**TG 22:4_36:3**

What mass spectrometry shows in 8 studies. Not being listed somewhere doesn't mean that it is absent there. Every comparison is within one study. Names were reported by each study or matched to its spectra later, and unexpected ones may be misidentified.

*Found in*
- blood plasma (Homo sapiens): 2 studies
- liver (Mus musculus): 2 studies
- blood serum (Homo sapiens): 1 study
- A549 cells (Homo sapiens): 1 study
- liver tumor (Mus musculus): 1 study

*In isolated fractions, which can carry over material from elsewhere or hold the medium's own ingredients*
- SH-SY5Y cells, endolysosomes (Homo sapiens): 1 study

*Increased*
- human A549 lung cancer cells with doxycycline-inducible NRF2 shRNA and rescue construct; doxycycline vs no doxycycline, luciferase construct: 2-fold (n=4)
- bone marrow-derived macrophages from male C57BL/6J mice; TLR2 ligand (48 h) vs no ligand, both preloaded with acetylated LDL: 1.7-fold (n=4)
- bone marrow-derived macrophages from male C57BL/6J mice; TLR3 ligand (48 h) vs no ligand, both preloaded with acetylated LDL: 5.2-fold (n=4)
- bone marrow-derived macrophages from male C57BL/6J mice; TLR4 ligand (48 h) vs no ligand, both preloaded with acetylated LDL: 4.4-fold (n=4)
- bone marrow-derived macrophages from male C57BL/6J mice; TLR7 ligand (48 h) vs no ligand, both preloaded with acetylated LDL: 5-fold (n=4)
- liver of adult male C57BL/6N mice; high fat diet vs control diet, both PBS injected: 6.8-fold (n=4)

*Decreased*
- human A549 lung cancer cells with doxycycline-inducible NRF2 shRNA and rescue construct; NRF2 Neh4,5 mutant vs luciferase construct, both with doxycycline: 1.8-fold (n=4)